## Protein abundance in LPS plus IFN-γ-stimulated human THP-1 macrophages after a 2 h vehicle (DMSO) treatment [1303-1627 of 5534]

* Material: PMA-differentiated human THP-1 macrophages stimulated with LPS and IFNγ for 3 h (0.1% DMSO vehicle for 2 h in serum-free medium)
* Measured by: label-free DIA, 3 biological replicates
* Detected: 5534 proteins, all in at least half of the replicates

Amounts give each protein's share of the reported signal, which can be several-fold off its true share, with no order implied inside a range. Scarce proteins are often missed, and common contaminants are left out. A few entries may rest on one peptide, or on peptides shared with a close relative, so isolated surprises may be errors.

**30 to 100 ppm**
Iron-sulfur clusters transporter ABCB7, mitochondrial (ABCB7); Palmitoyl-protein thioesterase ABHD10, mitochondrial (ABHD10); Lysophosphatidylserine lipase ABHD12 (ABHD12); Abl interactor 1 (ABI1); Actin-like protein 6A (ACTL6A); Adenylate kinase 4, mitochondrial (AK4); Aldehyde dehydrogenase family 16 member A1 (ALDH16A1); Dolichyl-phosphate beta-glucosyltransferase (ALG5); AP-1 complex subunit gamma-1 (AP1G1); AP-2 complex subunit beta (AP2B1); Acylamino-acid-releasing enzyme (APEH); MICOS complex subunit MIC27 (APOOL); Rho GTPase-activating protein 18 (ARHGAP18); Rho guanine nucleotide exchange factor 6 (ARHGEF6); ADP-ribosylation factor-like protein 1 (ARL1); Actin-related protein 2/3 complex subunit 5-like protein (ARPC5L); Beta-arrestin-1 (ARRB1); Argininosuccinate lyase (ASL); Ubiquitin-like modifier-activating enzyme ATG7 (ATG7); Sodium/potassium-transporting ATPase subunit beta-1 (ATP1B1); V-type proton ATPase subunit D (ATP6V1D); Ataxin-2 (ATXN2).
Lipid droplet-regulating VLDL assembly factor AUP1 (AUP1); Apoptosis regulator BAX (BAX); Branched-chain-amino-acid aminotransferase, mitochondrial (BCAT2); 2-oxoisovalerate dehydrogenase subunit alpha, mitochondrial (BCKDHA); Branched-chain alpha-ketoacid dehydrogenase kinase (BCKDK); Bridging integrator 2 (BIN2); Golgi-resident adenosine 3',5'-bisphosphate 3'-phosphatase (BPNT2); Uncharacterized protein C1orf50 (C1orf50); E3 ubiquitin-protein ligase CBL (CBL); Cell division cycle and apoptosis regulator protein 1 (CCAR1); CD59 glycoprotein (CD59); Ubiquitin-conjugating enzyme E2 R1 (CDC34); Cyclin-dependent kinase 4 (CDK4); Cyclin-dependent kinase 4 inhibitor C (CDKN2C); Centromere protein Q (CENPQ); Centrosomal protein of 170 kDa (CEP170); Ceramide synthase 2 (CERS2); Charged multivesicular body protein 1b (CHMP1B); Charged multivesicular body protein 6 (CHMP6); Calcineurin B homologous protein 1 (CHP1); Cytoskeleton-associated protein 5 (CKAP5); ATP-dependent Clp protease proteolytic subunit, mitochondrial (CLPP).
Putative lipid scramblase CLPTM1 (CLPTM1); Lipid scramblase CLPTM1L (CLPTM1L); Cytochrome c oxidase assembly factor 3 homolog, mitochondrial (COA3); Bifunctional coenzyme A synthase (COASY); COP9 signalosome complex subunit 2 (COPS2); COP9 signalosome complex subunit 5 (COPS5); Copine-3 (CPNE3); Oxygen-dependent coproporphyrinogen-III oxidase, mitochondrial (CPOX); Carnitine O-palmitoyltransferase 1, liver isoform (CPT1A); Cyclic AMP-responsive element-binding protein 1 (CREB1); Crooked neck-like protein 1 (CRNKL1); Casein kinase II subunit alpha (CSNK2A1); Casein kinase II subunit alpha' (CSNK2A2); Cleavage stimulation factor subunit 2 (CSTF2); Cleavage stimulation factor subunit 3 (CSTF3); Cytochrome b5 (CYB5A); NADH-cytochrome b5 reductase 1 (CYB5R1); Small ribosomal subunit protein mS29 (DAP3); Deoxycytidylate deaminase (DCTD); Dynactin subunit 1 (DCTN1); ATP-dependent RNA helicase DDX42 (DDX42); Probable ATP-dependent RNA helicase DDX60-like (DDX60L).
Differentially expressed in FDCP 6 homolog (DEF6); Density-regulated protein (DENR); Death-inducer obliterator 1 (DIDO1); DnaJ homolog subfamily A member 3, mitochondrial (DNAJA3); DnaJ homolog subfamily C member 9 (DNAJC9); Dynamin-3 (DNM3); Dedicator of cytokinesis protein 2 (DOCK2); Dedicator of cytokinesis protein 8 (DOCK8); Docking protein 3 (DOK3); Dynein light chain roadblock-type 1 (DYNLRB1); Ethylmalonyl-CoA decarboxylase (ECHDC1); Extracellular matrix protein 1 (ECM1); Probable RNA-binding protein EIF1AD (EIF1AD); Translation initiation factor eIF2B subunit delta (EIF2B4); ETS-related transcription factor Elf-1 (ELF1); Engulfment and cell motility protein 2 (ELMO2); Very long chain fatty acid elongase 5 (ELOVL5); Endoplasmic reticulum membrane protein complex subunit 7 (EMC7); Transcription and mRNA export factor ENY2 (ENY2); Epoxide hydrolase 1 (EPHX1); FAS-associated factor 1 (FAF1); Pre-mRNA 3'-end-processing factor FIP1 (FIP1L1).
Mitochondrial fission 1 protein (FIS1); Peptidyl-prolyl cis-trans isomerase FKBP4 (FKBP4); Peptidyl-prolyl cis-trans isomerase FKBP5 (FKBP5); Ferritin light chain (FTL); FUN14 domain-containing protein 2 (FUNDC2); RNA-binding protein FXR1 (FXR1); Galactokinase (GALK1); Polypeptide N-acetylgalactosaminyltransferase 2 (GALNT2); Glycine amidinotransferase, mitochondrial (GATM); Glutaryl-CoA dehydrogenase, mitochondrial (GCDH); Stalled ribosome sensor GCN1 (GCN1); ATPase GET3 (GET3); Glutamine--fructose-6-phosphate aminotransferase [isomerizing] 1 (GFPT1); Gamma-glutamyl hydrolase (GGH); Ganglioside GM2 activator (GM2A); Golgi SNAP receptor complex member 1 (GOSR1); Gephyrin (GPHN); Glutathione peroxidase 7 (GPX7); GRAM domain-containing protein 4 (GRAMD4); Progranulin (GRN); Glycogen synthase kinase-3 beta (GSK3B); Transcription initiation factor IIB (GTF2B).
General transcription factor IIF subunit 2 (GTF2F2); GTP-binding protein 4 (GTPBP4); Hydroxyacylglutathione hydrolase, mitochondrial (HAGH); Histone acetyltransferase type B catalytic subunit (HAT1); 5'-deoxynucleotidase HDDC2 (HDDC2); Beta-hexosaminidase subunit alpha (HEXA); 3-hydroxyisobutyrate dehydrogenase, mitochondrial (HIBADH); HIG1 domain family member 1A, mitochondrial (HIGD1A); Porphobilinogen deaminase (HMBS); Heme oxygenase 1 (HMOX1); Heme oxygenase 2 (HMOX2); Histamine N-methyltransferase (HNMT); Hydroxysteroid dehydrogenase-like protein 2 (HSDL2); 17S U2 SnRNP complex component HTATSF1 (HTATSF1); E3 ubiquitin-protein ligase HUWE1 (HUWE1); Isopentenyl-diphosphate Delta-isomerase 1 (IDI1); 2-hydroxyacyl-CoA lyase 2 (ILVBL); Integrator complex subunit 10 (INTS10); Integrator complex subunit 3 (INTS3); Integrator complex subunit 9 (INTS9); Interferon regulatory factor 5 (IRF5); Immunity-related GTPase family Q protein (IRGQ).
Integrin alpha-X (ITGAX); Kinesin-1 heavy chain (KIF5B); Purine nucleoside phosphorylase LACC1 (LACC1); Lysosomal-associated transmembrane protein 5 (LAPTM5); La-related protein 4 (LARP4); LEM domain-containing protein 2 (LEMD2); Lysophosphatidylcholine acyltransferase 2 (LPCAT2); U6 snRNA-associated Sm-like protein LSm1 (LSM1); U6 snRNA-associated Sm-like protein LSm6 (LSM6); Acyl-protein thioesterase 2 (LYPLA2); Complex III assembly factor LYRM7 (LYRM7); Membrane-bound acylglycerophosphatidylinositol O-acyltransferase MBOAT7 (MBOAT7); Myelin basic protein (MBP); Methylcrotonoyl-CoA carboxylase beta chain, mitochondrial (MCCC2); Malignant T-cell-amplified sequence 1 (MCTS1); Methionine aminopeptidase 1 (METAP1); Alpha-1,3-mannosyl-glycoprotein 2-beta-N-acetylglucosaminyltransferase (MGAT1); Microsomal glutathione S-transferase 1 (MGST1); MICAL-like protein 1 (MICALL1); Protein MIX23 (MIX23); Proliferation marker protein Ki-67 (MKI67); Mitochondrial pyruvate carrier 2 (MPC2).
55 kDa erythrocyte membrane protein (MPP1); Large ribosomal subunit protein uL1m (MRPL1); Large ribosomal subunit protein bL27m (MRPL27); Small ribosomal subunit protein uS10m (MRPS10); Small ribosomal subunit protein uS7m (MRPS7); mRNA turnover protein 4 homolog (MRTO4); Monofunctional C1-tetrahydrofolate synthase, mitochondrial (MTHFD1L); Serine/threonine-protein kinase mTOR (MTOR); Interferon-induced GTP-binding protein Mx2 (MX2); Myelin expression factor 2 (MYEF2); Unconventional myosin-XVIIIa (MYO18A); Unconventional myosin-Ie (MYO1E); Mitotic-spindle organizing protein 2B (MZT2B); N-acetyl-D-glucosamine kinase (NAGK); RNA cytidine acetyltransferase (NAT10); Neutrophil cytosol factor 4 (NCF4); BOS complex subunit NCLN (NCLN); Nicastrin (NCSTN); NADH dehydrogenase [ubiquinone] 1 alpha subcomplex subunit 5 (NDUFA5); NADH dehydrogenase [ubiquinone] 1 beta subcomplex subunit 1 (NDUFB1); NADH dehydrogenase [ubiquinone] 1 beta subcomplex subunit 6 (NDUFB6); NADH dehydrogenase [ubiquinone] 1 beta subcomplex subunit 9 (NDUFB9).
NADH dehydrogenase [ubiquinone] iron-sulfur protein 2, mitochondrial (NDUFS2); Adaptin ear-binding coat-associated protein 2 (NECAP2); Protein Niban 2 (NIBAN2); Protein NipSnap homolog 1 (NIPSNAP1); Nicotinamide/nicotinic acid mononucleotide adenylyltransferase 1 (NMNAT1); Nucleolar protein 14 (NOP14); 28S rRNA (cytosine(4447)-C(5))-methyltransferase (NOP2); Nardilysin (NRDC); Neurogranin (NRGN); 5'-nucleotidase domain-containing protein 2 (NT5DC2); Nuclear pore complex protein Nup107 (NUP107); Nuclear pore complex protein Nup155 (NUP155); Nuclear pore complex protein Nup50 (NUP50); Protein OS-9 (OS9); Oxysterol-binding protein-related protein 8 (OSBPL8); Deubiquitinase OTUD6B (OTUD6B); Inactive ubiquitin thioesterase OTULINL (OTULINL); Serine/threonine-protein kinase OSR1 (OXSR1); Platelet-activating factor acetylhydrolase IB subunit beta (PAFAH1B1); Platelet-activating factor acetylhydrolase IB subunit alpha2 (PAFAH1B2); Pantothenate kinase 2, mitochondrial (PANK2); Bifunctional 3'-phosphoadenosine 5'-phosphosulfate synthase 1 (PAPSS1).
Prenylcysteine oxidase 1 (PCYOX1); PDZ and LIM domain protein 7 (PDLIM7); Prefoldin subunit 4 (PFDN4); Glycerol-3-phosphate phosphatase (PGP); PH-interacting protein (PHIP); 1-phosphatidylinositol 4,5-bisphosphate phosphodiesterase beta-2 (PLCB2); Pleiotropic regulator 1 (PLRG1); Protein PML (PML); Phosphomevalonate kinase (PMVK); Polyribonucleotide nucleotidyltransferase 1, mitochondrial (PNPT1); GDP-fucose protein O-fucosyltransferase 1 (POFUT1); DNA-directed RNA polymerase I subunit RPA49 (POLR1E); Ribonucleases P/MRP protein subunit POP1 (POP1); Peptidyl-prolyl cis-trans isomerase-like 1 (PPIL1); Serine/threonine-protein phosphatase PP1-gamma catalytic subunit (PPP1CC); Protein phosphatase 1 regulatory subunit 14B (PPP1R14B); Neurabin-2 (PPP1R9B); Serine/threonine-protein phosphatase 6 regulatory subunit 1 (PPP6R1); Peptidylprolyl isomerase domain and WD repeat-containing protein 1 (PPWD1); Polyglutamine-binding protein 1 (PQBP1); Protein kinase C alpha type (PRKCA); Protein kinase C beta type (PRKCB).
U4/U6 small nuclear ribonucleoprotein Prp31 (PRPF31); U4/U6 small nuclear ribonucleoprotein Prp4 (PRPF4); 26S proteasome non-ATPase regulatory subunit 10 (PSMD10); Prostaglandin E synthase 2 (PTGES2); Parathymosin (PTMS); Peptidyl-tRNA hydrolase 2, mitochondrial (PTRH2); Putative peptidyl-tRNA hydrolase PTRHD1 (PTRHD1); Transcriptional activator protein Pur-alpha (PURA); Partner of Y14 and mago (PYM1); Ras-related protein Rab-18 (RAB18); Ras-related protein Rab-5B (RAB5B); Geranylgeranyl transferase type-2 subunit beta (RABGGTB); Rab-like protein 6 (RABL6); Ran-binding protein 3 (RANBP3); Ras-related protein Rap-2b (RAP2B); RNA-binding protein 25 (RBM25); RNA-binding protein 4 (RBM4); E3 ubiquitin-protein ligase RBX1 (RBX1); Regulator of chromosome condensation (RCC1); Protein RER1 (RER1); GTP-binding protein Rheb (RHEB); Ribonuclease H2 subunit B (RNASEH2B).
Ribosomal protein uL24-like (RPL26L1); Ribosomal protein eL42-like (RPL36AL); Ribosomal protein uL30-like (RPL7L1); Ribosome-binding protein 1 (RRBP1); RRP12-like protein (RRP12); Ribosomal RNA processing protein 1 homolog B (RRP1B); Spliceosome associated factor 3, U4/U6 recycling protein (SART3); Protein SCAF11 (SCAF11); Protein SCO1 homolog, mitochondrial (SCO1); Serine dehydratase-like (SDSL); Protein SEC13 homolog (SEC13); Protein transport protein Sec24D (SEC24D); Protein sel-1 homolog 1 (SEL1L); Selenide, water dikinase 2 (SEPHS2); SH3 domain-binding protein 1 (SH3BP1); Endophilin-A2 (SH3GL1); Endophilin-B1 (SH3GLB1); Mitochondrial dicarboxylate carrier (SLC25A10); Solute carrier family 2, facilitated glucose transporter member 1 (SLC2A1); SAFB-like transcription modulator (SLTM); Sorting nexin-12 (SNX12); Spectrin alpha chain, non-erythrocytic 1 (SPTAN1).
Steroid receptor RNA activator 1 (SRA1); Sorcin (SRI); Signal recognition particle 19 kDa protein (SRP19); SRSF protein kinase 1 (SRPK1); Suppressor of tumorigenicity 14 protein (ST14); Stimulator of interferon genes protein (STING1); Serine/threonine-protein kinase 4 (STK4); Syntaxin-4 (STX4); Syntaxin-7 (STX7); Sulfotransferase 1A1 (SULT1A1); Inactive C-alpha-formylglycine-generating enzyme 2 (SUMF2); SUN domain-containing protein 2 (SUN2); Transcription elongation factor SPT5 (SUPT5H); ATP-dependent RNA helicase SUPV3L1, mitochondrial (SUPV3L1); Switch-associated protein 70 (SWAP70); Synaptogyrin-2 (SYNGR2); Tubulin-specific chaperone E (TBCE); Transducin beta-like protein 2 (TBL2); V-type proton ATPase 116 kDa subunit a 3 (TCIRG1); Protein-glutamine gamma-glutamyltransferase 2 (TGM2); Trans-Golgi network integral membrane protein 2 (TGOLN2); THO complex subunit 2 (THOC2).
Cytotoxic granule associated RNA binding protein TIA1 (TIA1); Mitochondrial import inner membrane translocase subunit Tim10 (TIMM10); Mitochondrial import inner membrane translocase subunit Tim8 A (TIMM8A); Mitochondrial import inner membrane translocase subunit Tim8 B (TIMM8B); Putative divalent cation/proton antiporter TMEM165 (TMEM165); Tumor necrosis factor alpha-induced protein 8 (TNFAIP8); Mitochondrial import receptor subunit TOM34 (TOMM34); E3 ubiquitin-protein ligase TRIM21 (TRIM21); CCA tRNA nucleotidyltransferase 1, mitochondrial (TRNT1); Elongation factor Ts, mitochondrial (TSFM); Tumor susceptibility gene 101 protein (TSG101); Tubulin--tyrosine ligase-like protein 12 (TTLL12); Tubulin gamma-1 chain (TUBG1); Ubiquitin-conjugating enzyme E2 D3 (UBE2D3); Ubiquitin-conjugating enzyme E2 Z (UBE2Z); Ubiquitin-like protein 5 (UBL5); Ubiquitin-like domain-containing CTD phosphatase 1 (UBLCP1); Ubiquilin-4 (UBQLN4); Regulator of nonsense transcripts 1 (UPF1); Uridine phosphorylase 1 (UPP1); Ubiquinol-cytochrome c reductase complex assembly factor 2 (UQCC2); Cytochrome b-c1 complex subunit 8 (UQCRQ).
Ubiquitin carboxyl-terminal hydrolase 15 (USP15); Ubiquitin carboxyl-terminal hydrolase 39 (USP39); Vesicle-associated membrane protein 7 (VAMP7); Deubiquitinating protein VCPIP1 (VCPIP1); Vacuolar protein-sorting-associated protein 25 (VPS25); Actin nucleation-promoting factor WAS (WAS); Actin-binding protein WASF2 (WASF2); Ribosome biogenesis protein WDR12 (WDR12); WD repeat-containing protein 70 (WDR70); YTH domain-containing family protein 2 (YTHDF2); Zinc finger CCCH domain-containing protein 15 (ZC3H15); Zinc finger E-box-binding homeobox 2 (ZEB2); Zinc finger RNA-binding protein (ZFR); Zinc finger MYM-type protein 3 (ZMYM3); Zinc finger protein ZPR1 (ZPR1); Zinc finger Ran-binding domain-containing protein 2 (ZRANB2); Centromere/kinetochore protein zw10 homolog (ZW10).